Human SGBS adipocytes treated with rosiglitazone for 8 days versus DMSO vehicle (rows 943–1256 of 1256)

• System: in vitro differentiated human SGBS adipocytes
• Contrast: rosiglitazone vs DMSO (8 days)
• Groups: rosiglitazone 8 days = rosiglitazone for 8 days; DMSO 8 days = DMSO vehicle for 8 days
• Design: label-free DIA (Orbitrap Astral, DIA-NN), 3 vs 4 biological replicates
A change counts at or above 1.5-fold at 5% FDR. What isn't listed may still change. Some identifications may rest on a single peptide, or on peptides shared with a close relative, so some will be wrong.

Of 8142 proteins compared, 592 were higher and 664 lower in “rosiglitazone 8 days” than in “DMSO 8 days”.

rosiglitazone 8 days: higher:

| gene | description | factor | consistent replicates | q |
| --- | --- | --- | --- | --- |
| ACOT2 | Acyl-coenzyme A thioesterase 2, mitochondrial | 1.6× | 3/3 | 0.02 |
| HSDL2 | Hydroxysteroid dehydrogenase-like protein 2 | 1.6× | 3/3 | 0.0008 |
| IFRD2 | Interferon-related developmental regulator 2 | 1.6× | 3/3 | 0.002 |
| IBTK | Inhibitor of Bruton tyrosine kinase | 1.6× | 3/3 | 0.002 |
| CPEB2 | Cytoplasmic polyadenylation element-binding protein 2 | 1.6× | 3/3 | 0.002 |
| HYI | Putative hydroxypyruvate isomerase | 1.6× | 3/3 | 0.03 |
| HLTF | Helicase-like transcription factor | 1.6× | 3/3 | 0.01 |
| SECISBP2L | Selenocysteine insertion sequence-binding protein 2-like | 1.6× | 3/3 | 0.002 |
| ZDHHC13 | Palmitoyltransferase ZDHHC13 | 1.6× | 3/3 | 0.01 |
| ISCA1 | Iron-sulfur cluster assembly 1 homolog, mitochondrial | 1.6× | 3/3 | 0.002 |
| THOC6 | THO complex subunit 6 | 1.6× | 3/3 | 0.01 |
| MTHFD1 | C-1-tetrahydrofolate synthase, cytoplasmic | 1.6× | 3/3 | 0.0003 |
| TIMMDC1 | Complex I assembly factor TIMMDC1, mitochondrial | 1.6× | 3/3 | 0.001 |
| NDUFV3 | NADH dehydrogenase [ubiquinone] flavoprotein 3, mitochondrial | 1.6× | 3/3 | 0.0004 |
| ADAMTS15 | A disintegrin and metalloproteinase with thrombospondin motifs 15 | 1.6× | 3/3 | 0.03 |
| MTG2 | Mitochondrial ribosome-associated GTPase 2 | 1.6× | 3/3 | 0.009 |
| SLC9A8 | Sodium/hydrogen exchanger 8 | 1.6× | 3/3 | 0.02 |
| MMGT1 | ER membrane protein complex subunit 5 | 1.6× | 3/3 | 0.003 |
| SLC1A3 | Excitatory amino acid transporter 1 | 1.6× | 3/3 | 0.03 |
| COX11 | Cytochrome c oxidase assembly protein COX11, mitochondrial | 1.6× | 3/3 | 0.01 |
| METAP1D | Methionine aminopeptidase 1D, mitochondrial | 1.6× | 3/3 | 0.007 |
| POLD2 | DNA polymerase delta subunit 2 | 1.6× | 3/3 | 0.01 |
| MGST3 | Glutathione S-transferase 3, mitochondrial | 1.6× | 3/3 | 0.007 |
| ETFA | Electron transfer flavoprotein subunit alpha, mitochondrial | 1.6× | 3/3 | 0.0003 |
| EMC10 | ER membrane protein complex subunit 10 | 1.6× | 3/3 | 0.02 |
| LYRM2 | LYR motif-containing protein 2 | 1.6× | 3/3 | 0.003 |
| ATXN2 | Ataxin-2 | 1.6× | 3/3 | 0.001 |
| NDUFS8 | NADH dehydrogenase [ubiquinone] iron-sulfur protein 8, mitochondrial | 1.6× | 3/3 | 0.008 |
| POLR3B | DNA-directed RNA polymerase III subunit RPC2 | 1.6× | 3/3 | 0.0009 |
| BLOC1S4 | Biogenesis of lysosome-related organelles complex 1 subunit 4 | 1.6× | 3/3 | 0.005 |
| MFSD3 | Major facilitator superfamily domain-containing protein 3 | 1.6× | 3/3 | 0.004 |
| POLR1B | DNA-directed RNA polymerase I subunit RPA2 | 1.6× | 3/3 | 0.009 |
| TGM2 | Protein-glutamine gamma-glutamyltransferase 2 | 1.6× | 3/3 | 0.0006 |
| OSBPL11 | Oxysterol-binding protein-related protein 11 | 1.6× | 3/3 | 0.001 |
| CPT2 | Carnitine O-palmitoyltransferase 2, mitochondrial | 1.6× | 3/3 | 0.0008 |
| SLC41A1 | Solute carrier family 41 member 1 | 1.6× | 3/3 | 0.008 |
| ENTPD5 | Nucleoside diphosphate phosphatase ENTPD5 | 1.6× | 3/3 | 0.0003 |
| C4B | Complement C4-B | 1.6× | 3/3 | 0.001 |
| CMC2 | COX assembly mitochondrial protein 2 homolog | 1.6× | 3/3 | 0.02 |
| PDSS1 | All trans-polyprenyl-diphosphate synthase PDSS1 | 1.5× | 3/3 | 0.03 |
| ELP5 | Elongator complex protein 5 | 1.5× | 3/3 | 0.03 |
| RNF149 | E3 ubiquitin-protein ligase RNF149 | 1.5× | 3/3 | 0.008 |
| CDKL5 | Cyclin-dependent kinase-like 5 | 1.5× | 3/3 | 0.03 |
| POLR1G | DNA-directed RNA polymerase I subunit RPA34 | 1.5× | 3/3 | 0.03 |
| PWP2 | Periodic tryptophan protein 2 homolog | 1.5× | 3/3 | 0.006 |
| EHBP1 | EH domain-binding protein 1 | 1.5× | 3/3 | 0.005 |
| HMGCS1 | Hydroxymethylglutaryl-CoA synthase, cytoplasmic | 1.5× | 3/3 | 0.0002 |
| FAM151A | Protein FAM151A | 1.5× | 3/3 | 0.01 |
| LSM7 | U6 snRNA-associated Sm-like protein LSm7 | 1.5× | 3/3 | 0.006 |
| DNAJC19 | Mitochondrial import inner membrane translocase subunit TIM14 | 1.5× | 3/3 | 0.0007 |
| VMA12 | Vacuolar ATPase assembly protein VMA12 | 1.5× | 3/3 | 0.0008 |
| RBM22 | Pre-mRNA-splicing factor RBM22 | 1.5× | 3/3 | 0.04 |
| BAG5 | BAG family molecular chaperone regulator 5 | 1.5× | 3/3 | 0.001 |
| DUS3L | tRNA-dihydrouridine(47) synthase [NAD(P)(+)]-like | 1.5× | 3/3 | 0.004 |
| TOMM34 | Mitochondrial import receptor subunit TOM34 | 1.5× | 3/3 | 0.0007 |
| GFOD1 | Glucose-fructose oxidoreductase domain-containing protein 1 | 1.5× | 3/3 | 0.002 |
| RERE | Arginine-glutamic acid dipeptide repeats protein | 1.5× | 3/3 | 0.02 |
| TRMU | Mitochondrial tRNA-specific 2-thiouridylase 1 | 1.5× | 3/3 | 0.001 |
| FAM219B | Protein FAM219B | 1.5× | 3/3 | 0.006 |
| POLR3E | DNA-directed RNA polymerase III subunit RPC5 | 1.5× | 3/3 | 0.006 |
| IDH3A | Isocitrate dehydrogenase [NAD] subunit alpha, mitochondrial | 1.5× | 3/3 | 0.0002 |
| NDUFAF7 | Protein arginine methyltransferase NDUFAF7, mitochondrial | 1.5× | 3/3 | 0.001 |
| EMC6 | ER membrane protein complex subunit 6 | 1.5× | 3/3 | 0.002 |
| TLCD2 | TLC domain-containing protein 2 | 1.5× | 3/3 | 0.01 |
| TRABD | TraB domain-containing protein | 1.5× | 3/3 | 0.02 |
| ERO1B | ERO1-like protein beta | 1.5× | 3/3 | 0.01 |
| SLC25A18 | Mitochondrial glutamate carrier 2 | 1.5× | 3/3 | 0.0002 |
| NDUFV2 | NADH dehydrogenase [ubiquinone] flavoprotein 2, mitochondrial | 1.5× | 3/3 | 0.008 |
| ITPA | Inosine triphosphate pyrophosphatase | 1.5× | 3/3 | 0.01 |
| PNPO | Pyridoxine-5'-phosphate oxidase | 1.5× | 3/3 | 0.007 |
| PGRMC2 | Membrane-associated progesterone receptor component 2 | 1.5× | 3/3 | 0.0003 |
| TP53BP1 | TP53-binding protein 1 | 1.5× | 3/3 | 0.01 |
| HLA-C | HLA class I histocompatibility antigen, C alpha chain | 1.5× | 3/3 | 0.0007 |
| SLC25A26 | Mitochondrial S-adenosylmethionine carrier protein | 1.5× | 3/3 | 0.007 |
| RBM47 | RNA-binding protein 47 | 1.5× | 3/3 | 0.03 |
| HSD17B4 | Peroxisomal multifunctional enzyme type 2 | 1.5× | 3/3 | 0.0005 |
| EXOC6 | Exocyst complex component 6 | 1.5× | 3/3 | 0.003 |
| SLC25A28 | Mitoferrin-2 | 1.5× | 3/3 | 0.02 |
| NDUFS6 | NADH dehydrogenase [ubiquinone] iron-sulfur protein 6, mitochondrial | 1.5× | 3/3 | 0.006 |
| SOAT1 | Sterol O-acyltransferase 1 | 1.5× | 3/3 | 0.01 |
| ZYG11B | Protein zyg-11 homolog B | 1.5× | 3/3 | 0.0002 |
| HDDC2 | 5'-deoxynucleotidase HDDC2 | 1.5× | 3/3 | 0.01 |
| TEX264 | Testis-expressed protein 264 | 1.5× | 3/3 | 0.0005 |
| CFAP20 | Cilia- and flagella-associated protein 20 | 1.5× | 3/3 | 0.004 |
| RCC2 | Protein RCC2 | 1.5× | 3/3 | 0.0005 |
| CNTFR | Ciliary neurotrophic factor receptor subunit alpha | 1.5× | 3/3 | 0.001 |
| TMX2 | Thioredoxin-related transmembrane protein 2 | 1.5× | 3/3 | 0.0004 |
| ERP29 | Endoplasmic reticulum resident protein 29 | 1.5× | 3/3 | 0.0002 |
| NDN | Necdin | 1.5× | 3/3 | 0.003 |
| COX7C | Cytochrome c oxidase subunit 7C, mitochondrial | 1.5× | 3/3 | 0.02 |
| LMBRD2 | G-protein coupled receptor-associated protein LMBRD2 | 1.5× | 3/3 | 0.0004 |
| KPTN | KICSTOR complex protein kaptin | 1.5× | 3/3 | 0.03 |
| POLR3A | DNA-directed RNA polymerase III subunit RPC1 | 1.5× | 3/3 | 0.001 |
| POP7 | Ribonuclease P protein subunit p20 | 1.5× | 3/3 | 0.03 |
| PIGO | GPI ethanolamine phosphate transferase 3, catalytic subunit | 1.5× | 3/3 | 0.003 |
| ME3 | NADP-dependent malic enzyme, mitochondrial | 1.5× | 3/3 | 0.002 |
| RAB43 | Ras-related protein Rab-43 | 1.5× | 3/3 | 0.02 |
| METTL9 | Protein-L-histidine N-pros-methyltransferase | 1.5× | 3/3 | 0.02 |
| MTARC2 | Mitochondrial amidoxime reducing component 2 | 1.5× | 3/3 | 0.001 |
| PDK2 | [Pyruvate dehydrogenase (acetyl-transferring)] kinase isozyme 2, mitochondrial | 1.5× | 3/3 | 0.001 |
| RNGTT | mRNA-capping enzyme | 1.5× | 3/3 | 0.006 |
| USP25 | Ubiquitin carboxyl-terminal hydrolase 25 | 1.5× | 3/3 | 0.001 |
| FASTKD5 | FAST kinase domain-containing protein 5, mitochondrial | 1.5× | 3/3 | 0.0006 |
| PRADC1 | Protease-associated domain-containing protein 1 | 1.5× | 3/3 | 0.05 |
| RBP1 | Retinol-binding protein 1 | 1.5× | 3/3 | 0.03 |
| AP3B2 | AP-3 complex subunit beta-2 | 1.5× | 3/3 | 0.0009 |
| DCUN1D5 | DCN1-like protein 5 | 1.5× | 3/3 | 0.008 |
| SON | Protein SON | 1.5× | 3/3 | 0.0009 |
| RBMXL1 | RNA binding motif protein, X-linked-like-1 | 1.5× | 3/3 | 0.005 |
| HSD17B7 | 3-keto-steroid reductase/17-beta-hydroxysteroid dehydrogenase 7 | 1.5× | 3/3 | 0.0002 |
| GSTM1 | Glutathione S-transferase Mu 1 | 1.5× | 3/3 | 0.0003 |
| AMACR | Alpha-methylacyl-CoA racemase | 1.5× | 3/3 | 0.0009 |
| LHFPL2 | LHFPL tetraspan subfamily member 2 protein | 1.5× | 3/3 | 0.02 |
| PEX26 | Peroxisome assembly protein 26 | 1.5× | 3/3 | 0.02 |
| HINT3 | Adenosine 5'-monophosphoramidase HINT3 | 1.5× | 3/3 | 0.02 |
| STYX | Serine/threonine/tyrosine-interacting protein | 1.5× | 3/3 | 0.02 |
| SC5D | Lathosterol oxidase | 1.5× | 3/3 | 0.003 |
| ALKBH5 | RNA demethylase ALKBH5 | 1.5× | 3/3 | 0.002 |
| STXBP2 | Syntaxin-binding protein 2 | 1.5× | 3/3 | 0.0003 |
| BOLA3 | BolA-like protein 3 | 1.5× | 3/3 | 0.008 |
| TMEM209 | Transmembrane protein 209 | 1.5× | 3/3 | 0.003 |

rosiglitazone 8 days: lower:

| symbol | name | factor | consistent replicates | q |
| --- | --- | --- | --- | --- |
| RGS10 | Regulator of G-protein signaling 10 | 1.6× | 3/3 | 0.03 |
| SLC12A2 | Solute carrier family 12 member 2 | 1.6× | 3/3 | 0.0008 |
| ERF | ETS domain-containing transcription factor ERF | 1.6× | 3/3 | 0.01 |
| EEPD1 | Endonuclease/exonuclease/phosphatase family domain-containing protein 1 | 1.6× | 3/3 | 0.0003 |
| MFGE8 | Lactadherin | 1.6× | 3/3 | 0.0002 |
| ANXA3 | Annexin A3 | 1.6× | 3/3 | 0.005 |
| CDC42EP1 | Cdc42 effector protein 1 | 1.6× | 3/3 | 0.01 |
| PTEN | Phosphatidylinositol 3,4,5-trisphosphate 3-phosphatase and dual-specificity protein phosphatase PTEN | 1.6× | 3/3 | 0.001 |
| GNB4 | Guanine nucleotide-binding protein subunit beta-4 | 1.6× | 3/3 | 0.009 |
| RECK | Reversion-inducing cysteine-rich protein with Kazal motifs | 1.6× | 3/3 | 0.008 |
| CALHM5 | Calcium homeostasis modulator protein 5 | 1.6× | 3/3 | 0.004 |
| FLNA | Filamin-A | 1.6× | 3/3 | 0.002 |
| COL1A2 | Collagen alpha-2(I) chain | 1.6× | 3/3 | 0.003 |
| TOR1B | Torsin-1B | 1.6× | 3/3 | 0.003 |
| IGFBP3 | Insulin-like growth factor-binding protein 3 | 1.6× | 3/3 | 0.004 |
| ARPC1B | Actin-related protein 2/3 complex subunit 1B | 1.6× | 3/3 | 4e-05 |
| COL6A3 | Collagen alpha-3(VI) chain | 1.6× | 3/3 | 0.0006 |
| JAM3 | Junctional adhesion molecule C | 1.6× | 3/3 | 0.002 |
| GSTT2/GSTT2B | Glutathione S-transferase theta-2 | 1.6× | 3/3 | 0.0004 |
| MAP7 | Ensconsin | 1.6× | 3/3 | 0.04 |
| SLC38A9 | Neutral amino acid transporter 9 | 1.6× | 3/3 | 0.002 |
| FUT11 | GDP-fucose protein O-fucosyltransferase 4 | 1.6× | 3/3 | 0.0008 |
| RAB27A | Ras-related protein Rab-27A | 1.6× | 3/3 | 0.002 |
| CELF2 | CUGBP Elav-like family member 2 | 1.6× | 3/3 | 0.002 |
| GIPC1 | PDZ domain-containing protein GIPC1 | 1.6× | 3/3 | 0.001 |
| RAP2B | Ras-related protein Rap-2b | 1.6× | 3/3 | 0.004 |
| MSN | Moesin | 1.6× | 3/3 | 0.0004 |
| IDNK | Probable gluconokinase | 1.6× | 3/3 | 0.04 |
| LRIG1 | Leucine-rich repeats and immunoglobulin-like domains protein 1 | 1.6× | 3/3 | 0.002 |
| TNFAIP8 | Tumor necrosis factor alpha-induced protein 8 | 1.6× | 3/3 | 0.0003 |
| CD82 | CD82 antigen | 1.6× | 3/3 | 0.01 |
| VASP | Vasodilator-stimulated phosphoprotein | 1.6× | 3/3 | 0.0009 |
| PRRX1 | Paired mesoderm homeobox protein 1 | 1.6× | 3/3 | 0.03 |
| PPP1R12B | Protein phosphatase 1 regulatory subunit 12B | 1.6× | 3/3 | 0.003 |
| SPECC1L | Cytospin-A | 1.6× | 3/3 | 6e-05 |
| SH3D19 | SH3 domain-containing protein 19 | 1.6× | 3/3 | 0.006 |
| STX2 | Syntaxin-2 | 1.6× | 3/3 | 0.007 |
| LENG9 | Leukocyte receptor cluster member 9 | 1.6× | 3/3 | 0.003 |
| MAOB | Amine oxidase [flavin-containing] B | 1.6× | 3/3 | 0.0002 |
| CSRP1 | Cysteine and glycine-rich protein 1 | 1.6× | 3/3 | 0.0005 |
| GSTCD | Glutathione S-transferase C-terminal domain-containing protein | 1.6× | 3/3 | 0.03 |
| STARD3NL | STARD3 N-terminal-like protein | 1.6× | 3/3 | 0.001 |
| TCN2 | Transcobalamin-2 | 1.6× | 3/3 | 0.01 |
| KCT2 | Keratinocyte-associated transmembrane protein 2 | 1.6× | 3/3 | 0.005 |
| TRPV2 | Transient receptor potential cation channel subfamily V member 2 | 1.6× | 3/3 | 0.03 |
| AP1S2 | AP-1 complex subunit sigma-2 | 1.6× | 3/3 | 0.007 |
| BAIAP2 | BAR/IMD domain-containing adapter protein 2 | 1.6× | 3/3 | 0.005 |
| LPCAT1 | Lysophosphatidylcholine acyltransferase 1 | 1.6× | 3/3 | 0.01 |
| ADGRL1 | Adhesion G protein-coupled receptor L1 | 1.6× | 3/3 | 0.03 |
| PAM | Peptidyl-glycine alpha-amidating monooxygenase | 1.6× | 3/3 | 0.0002 |
| ARHGAP10 | Rho GTPase-activating protein 10 | 1.6× | 3/3 | 0.0004 |
| PLEKHA5 | Pleckstrin homology domain-containing family A member 5 | 1.6× | 3/3 | 0.0007 |
| PPARG | Peroxisome proliferator-activated receptor gamma | 1.6× | 3/3 | 0.002 |
| RAPH1 | Ras-associated and pleckstrin homology domains-containing protein 1 | 1.6× | 3/3 | 0.0001 |
| TREX1 | Three-prime repair exonuclease 1 | 1.6× | 3/3 | 0.008 |
| CBS | Cystathionine beta-synthase | 1.6× | 3/3 | 0.02 |
| WNT5A | Protein Wnt-5a | 1.6× | 3/3 | 0.005 |
| GFPT2 | Glutamine--fructose-6-phosphate aminotransferase [isomerizing] 2 | 1.6× | 3/3 | 0.0005 |
| ITGB5 | Integrin beta-5 | 1.6× | 3/3 | 0.0008 |
| ABLIM2 | Actin-binding LIM protein 2 | 1.6× | 3/3 | 0.001 |
| TRIP10 | Cdc42-interacting protein 4 | 1.6× | 3/3 | 0.004 |
| PLEKHF1 | Pleckstrin homology domain-containing family F member 1 | 1.6× | 3/3 | 0.007 |
| IKBKE | Inhibitor of nuclear factor kappa-B kinase subunit epsilon | 1.6× | 3/3 | 0.0002 |
| SH3KBP1 | SH3 domain-containing kinase-binding protein 1 | 1.6× | 3/3 | 0.0001 |
| DOCK5 | Dedicator of cytokinesis protein 5 | 1.6× | 3/3 | 0.01 |
| PLOD1 | Procollagen-lysine,2-oxoglutarate 5-dioxygenase 1 | 1.6× | 3/3 | 0.0004 |
| OSBPL3 | Oxysterol-binding protein-related protein 3 | 1.6× | 3/3 | 0.004 |
| CACNA2D1 | Voltage-dependent calcium channel subunit alpha-2/delta-1 | 1.6× | 3/3 | 0.0002 |
| MAPT | Microtubule-associated protein tau | 1.6× | 3/3 | 0.0004 |
| WNT5B | Protein Wnt-5b | 1.6× | 3/3 | 0.02 |
| EXTL2 | Exostosin-like 2 | 1.6× | 3/3 | 0.008 |
| CAMKMT | Calmodulin-lysine N-methyltransferase | 1.6× | 3/3 | 0.04 |
| PRKG1 | cGMP-dependent protein kinase 1 | 1.6× | 3/3 | 0.002 |
| HOMER3 | Homer protein homolog 3 | 1.6× | 3/3 | 0.0008 |
| AGRN | Agrin | 1.6× | 3/3 | 0.002 |
| ANPEP | Aminopeptidase N | 1.6× | 3/3 | 0.007 |
| RASA1 | Ras GTPase-activating protein 1 | 1.6× | 3/3 | 0.0005 |
| SNAP23 | Synaptosomal-associated protein 23 | 1.6× | 3/3 | 0.0008 |
| AKR1C1 | Aldo-keto reductase family 1 member C1 | 1.6× | 3/3 | 0.009 |
| RPL22L1 | Ribosomal protein eL22-like | 1.6× | 3/3 | 0.007 |
| TANC1 | Protein TANC1 | 1.6× | 3/3 | 0.0005 |
| RNH1 | Ribonuclease inhibitor | 1.6× | 3/3 | 0.002 |
| MAPK7 | Mitogen-activated protein kinase 7 | 1.6× | 3/3 | 0.001 |
| NEXN | Nexilin | 1.6× | 3/3 | 0.01 |
| ITGBL1 | Integrin beta-like protein 1 | 1.6× | 3/3 | 0.04 |
| GNAI1 | Guanine nucleotide-binding protein G(i) subunit alpha-1 | 1.6× | 3/3 | 0.003 |
| ABCA8 | ABC-type organic anion transporter ABCA8 | 1.6× | 3/3 | 0.02 |
| HDAC7 | Histone deacetylase 7 | 1.6× | 3/3 | 0.003 |
| SWAP70 | Switch-associated protein 70 | 1.6× | 3/3 | 0.0005 |
| SLC44A1 | Choline transporter-like protein 1 | 1.6× | 3/3 | 0.008 |
| PLCD1 | 1-phosphatidylinositol 4,5-bisphosphate phosphodiesterase delta-1 | 1.6× | 3/3 | 0.0001 |
| NES | Nestin | 1.6× | 3/3 | 0.005 |
| DNTTIP1 | Deoxynucleotidyltransferase terminal-interacting protein 1 | 1.6× | 3/3 | 0.01 |
| GCAT | 2-amino-3-ketobutyrate coenzyme A ligase, mitochondrial | 1.6× | 3/3 | 0.005 |
| SPHK2 | Sphingosine kinase 2 | 1.6× | 3/3 | 0.008 |
| IRAK3 | Interleukin-1 receptor-associated kinase 3 | 1.6× | 3/3 | 0.004 |
| CTNNA1 | Catenin alpha-1 | 1.6× | 3/3 | 0.0001 |
| FOXO3 | Forkhead box protein O3 | 1.6× | 3/3 | 0.008 |
| FTH1 | Ferritin heavy chain | 1.6× | 3/3 | 0.04 |
| TRIM16 | Tripartite motif-containing protein 16 | 1.5× | 3/3 | 0.0002 |
| H6PD | GDH/6PGL endoplasmic bifunctional protein | 1.5× | 3/3 | 0.0003 |
| TMEM192 | Transmembrane protein 192 | 1.5× | 3/3 | 0.0009 |
| MRTFA | Myocardin-related transcription factor A | 1.5× | 3/3 | 0.02 |
| NUDT18 | 8-oxo-dGDP phosphatase NUDT18 | 1.5× | 3/3 | 0.005 |
| CCDC92 | Coiled-coil domain-containing protein 92 | 1.5× | 3/3 | 0.002 |
| RBFOX2 | RNA binding protein fox-1 homolog 2 | 1.5× | 3/3 | 0.02 |
| RAI14 | Ankycorbin | 1.5× | 3/3 | 0.003 |
| MYO1D | Unconventional myosin-Id | 1.5× | 3/3 | 0.01 |
| EMP3 | Epithelial membrane protein 3 | 1.5× | 3/3 | 0.003 |
| HTRA1 | Serine protease HTRA1 | 1.5× | 3/3 | 0.004 |
| PTGDS | Prostaglandin-H2 D-isomerase | 1.5× | 3/3 | 0.01 |
| ZC2HC1A | Zinc finger C2HC domain-containing protein 1A | 1.5× | 3/3 | 0.04 |
| ATP1B1 | Sodium/potassium-transporting ATPase subunit beta-1 | 1.5× | 3/3 | 0.04 |
| RPAP2 | Putative RNA polymerase II subunit B1 CTD phosphatase RPAP2 | 1.5× | 3/3 | 0.01 |
| MAP3K20 | Mitogen-activated protein kinase kinase kinase 20 | 1.5× | 3/3 | 0.0002 |
| FAP | Prolyl endopeptidase FAP | 1.5× | 3/3 | 0.004 |
| GSDME | Gasdermin-E | 1.5× | 3/3 | 0.003 |
| SEC14L2 | SEC14-like protein 2 | 1.5× | 3/3 | 0.007 |
| FAM107B | Protein FAM107B | 1.5× | 3/3 | 0.003 |
| DYNLT3 | Dynein light chain Tctex-type 3 | 1.5× | 3/3 | 0.0007 |
| MTMR12 | Myotubularin-related protein 12 | 1.5× | 3/3 | 0.006 |
| TMEM175 | Endosomal/lysosomal proton channel TMEM175 | 1.5× | 3/3 | 0.0007 |
| HSPB1 | Heat shock protein beta-1 | 1.5× | 3/3 | 0.002 |
| PEDS1 | Plasmanylethanolamine desaturase 1 | 1.5× | 3/3 | 0.0008 |
| FBLN1 | Fibulin-1 | 1.5× | 3/3 | 0.02 |
| PPIL4 | Peptidyl-prolyl cis-trans isomerase-like 4 | 1.5× | 3/3 | 0.01 |
| NCK2 | Cytoplasmic protein NCK2 | 1.5× | 3/3 | 0.007 |
| ZNF579 | Zinc finger protein 579 | 1.5× | 3/3 | 0.005 |
| MT2A | Metallothionein-2 | 1.5× | 3/3 | 0.02 |
| NCOA3 | Nuclear receptor coactivator 3 | 1.5× | 3/3 | 0.01 |
| TTC28 | Tetratricopeptide repeat protein 28 | 1.5× | 3/3 | 0.003 |
| STK11IP | Serine/threonine-protein kinase 11-interacting protein | 1.5× | 3/3 | 0.001 |
| PLA2G15 | Lysosomal phospholipase A and acyltransferase | 1.5× | 3/3 | 0.008 |
| PLBD2 | Putative phospholipase B-like 2 | 1.5× | 3/3 | 0.01 |
| CA2 | Carbonic anhydrase 2 | 1.5× | 3/3 | 0.002 |
| RGL2 | Ral guanine nucleotide dissociation stimulator-like 2 | 1.5× | 3/3 | 0.03 |
| HDGFL3 | Hepatoma-derived growth factor-related protein 3 | 1.5× | 3/3 | 0.002 |
| BTN3A1 | Butyrophilin subfamily 3 member A1 | 1.5× | 3/3 | 0.04 |
| MOB3A | MOB kinase activator 3A | 1.5× | 3/3 | 0.002 |
| ASAP3 | Arf-GAP with SH3 domain, ANK repeat and PH domain-containing protein 3 | 1.5× | 3/3 | 0.0009 |
| H2AZ2/H2AZ1 | Histone H2A.V | 1.5× | 3/3 | 0.004 |
| PARP4 | Protein mono-ADP-ribosyltransferase PARP4 | 1.5× | 3/3 | 0.002 |
| PHYHD1 | Phytanoyl-CoA dioxygenase domain-containing protein 1 | 1.5× | 3/3 | 0.005 |
| SLC16A2 | Monocarboxylate transporter 8 | 1.5× | 3/3 | 0.0009 |
| UNC5B | Netrin receptor UNC5B | 1.5× | 3/3 | 0.02 |
| FARP1 | FERM, ARHGEF and pleckstrin domain-containing protein 1 | 1.5× | 3/3 | 0.002 |
| UGDH | UDP-glucose 6-dehydrogenase | 1.5× | 3/3 | 0.001 |
| KAT7 | Histone acetyltransferase KAT7 | 1.5× | 3/3 | 0.03 |
| REXO2 | Oligoribonuclease, mitochondrial | 1.5× | 3/3 | 0.001 |
| BBS4 | BBSome complex member BBS4 | 1.5× | 3/3 | 0.02 |
| MYH9 | Myosin-9 | 1.5× | 3/3 | 0.002 |
| CRBN | Protein cereblon | 1.5× | 3/3 | 0.0006 |
| DYNC1I1 | Cytoplasmic dynein 1 intermediate chain 1 | 1.5× | 3/3 | 0.01 |
| GLA | Alpha-galactosidase A | 1.5× | 3/3 | 0.0002 |
| ECE1 | Endothelin-converting enzyme 1 | 1.5× | 3/3 | 0.002 |
| PKN1 | Serine/threonine-protein kinase N1 | 1.5× | 3/3 | 0.03 |
| SLC15A4 | Solute carrier family 15 member 4 | 1.5× | 3/3 | 0.0009 |
| CLIP4 | CAP-Gly domain-containing linker protein 4 | 1.5× | 3/3 | 0.02 |
| NOTCH2 | Neurogenic locus notch homolog protein 2 | 1.5× | 3/3 | 0.003 |
| GPSM1 | G-protein-signaling modulator 1 | 1.5× | 3/3 | 0.01 |
| MCM4 | DNA replication licensing factor MCM4 | 1.5× | 3/3 | 0.02 |
| FBN1 | Fibrillin-1 | 1.5× | 3/3 | 0.005 |
| ARHGAP1 | Rho GTPase-activating protein 1 | 1.5× | 3/3 | 0.001 |
| CCDC80 | Coiled-coil domain-containing protein 80 | 1.5× | 3/3 | 0.005 |
| CALD1 | Caldesmon | 1.5× | 3/3 | 0.002 |
| RRAS | Ras-related protein R-Ras | 1.5× | 3/3 | 0.007 |
| CAPNS1 | Calpain small subunit 1 | 1.5× | 3/3 | 0.005 |
| SLC44A2 | Choline transporter-like protein 2 | 1.5× | 3/3 | 0.02 |
| SORBS3 | Vinexin | 1.5× | 3/3 | 0.0004 |
| ABCA2 | ATP-binding cassette sub-family A member 2 | 1.5× | 3/3 | 0.003 |
| PBXIP1 | Pre-B-cell leukemia transcription factor-interacting protein 1 | 1.5× | 3/3 | 0.0001 |
| ARMCX2 | Armadillo repeat-containing X-linked protein 2 | 1.5× | 3/3 | 0.0002 |
| ACTBL2 | Beta-actin-like protein 2 | 1.5× | 3/3 | 0.006 |
| SNX29 | Sorting nexin-29 | 1.5× | 3/3 | 0.003 |
| PIK3CB | Phosphatidylinositol 4,5-bisphosphate 3-kinase catalytic subunit beta isoform | 1.5× | 3/3 | 0.01 |
| BBS1 | BBSome complex member BBS1 | 1.5× | 3/3 | 0.005 |
| PPP1R12A | Protein phosphatase 1 regulatory subunit 12A | 1.5× | 3/3 | 0.0005 |
| PNMA2 | Paraneoplastic antigen Ma2 | 1.5× | 3/3 | 0.05 |
| CD2AP | CD2-associated protein | 1.5× | 3/3 | 0.0008 |
| AGL | Glycogen debranching enzyme | 1.5× | 3/3 | 0.0003 |
| TEP1 | Telomerase protein component 1 | 1.5× | 3/3 | 0.0008 |
| SEPTIN6 | Septin-6 | 1.5× | 3/3 | 0.003 |
| FAT1 | Protocadherin Fat 1 | 1.5× | 3/3 | 0.0007 |
| H1-4 | Histone H1.4 | 1.5× | 3/3 | 0.003 |
| BIN3 | Bridging integrator 3 | 1.5× | 3/3 | 0.007 |
| PLCB3 | 1-phosphatidylinositol 4,5-bisphosphate phosphodiesterase beta-3 | 1.5× | 3/3 | 0.003 |
| PRNP | Major prion protein | 1.5× | 3/3 | 0.002 |
| SNTB2 | Beta-2-syntrophin | 1.5× | 3/3 | 0.002 |
| PFKP | ATP-dependent 6-phosphofructokinase, platelet type | 1.5× | 3/3 | 0.02 |
| TUBA4A | Tubulin alpha-4A chain | 1.5× | 3/3 | 0.001 |
| CRYBG3 | Very large A-kinase anchor protein | 1.5× | 3/3 | 0.0001 |
| TLN1 | Talin-1 | 1.5× | 3/3 | 0.0004 |
| ANXA11 | Annexin A11 | 1.5× | 3/3 | 0.0007 |